## Glutamyl-prolyl-tRNA synthetase (EPRS1), Canis lupus

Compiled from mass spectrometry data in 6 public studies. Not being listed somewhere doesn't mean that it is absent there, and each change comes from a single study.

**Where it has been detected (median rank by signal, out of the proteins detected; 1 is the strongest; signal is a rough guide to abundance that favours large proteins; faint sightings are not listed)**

SI-6 cells (Canis lupus familiaris with Influenza A virus); #110 of 1300 (1 study)
MDCK cells (Canis lupus familiaris with Influenza A virus); #120 of 1300 (1 study)
endothelial colony-forming cells; #530 of 7200 (1 study)
mammary tumor; #640 of 2000 (1 study)

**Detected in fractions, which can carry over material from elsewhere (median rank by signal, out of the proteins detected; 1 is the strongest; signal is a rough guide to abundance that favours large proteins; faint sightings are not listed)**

dog uterine stromal cells, extracellular vesicles; #240 of 2200 (1 study)
MDCK cells, extracellular vesicles; #200 of 780 (1 study)
duodenum, mucus; #800 of 3300 (1 study)
jejunum, mucus; #830 of 3500 (1 study)
distal colon, mucus; #1000 of 3600 (1 study)